**LOC100779619, Aspartic proteinase, Glycine max**

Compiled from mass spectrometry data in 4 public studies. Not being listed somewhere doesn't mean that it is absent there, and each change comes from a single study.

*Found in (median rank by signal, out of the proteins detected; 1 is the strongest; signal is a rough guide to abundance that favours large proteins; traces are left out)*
alternative protein food	rank 800 of 4300 (1 study)
seed	rank 1200 of 3500 (1 study)
radicle	rank 1900 of 3100 (1 study)
root	rank 2800 of 5500 (1 study)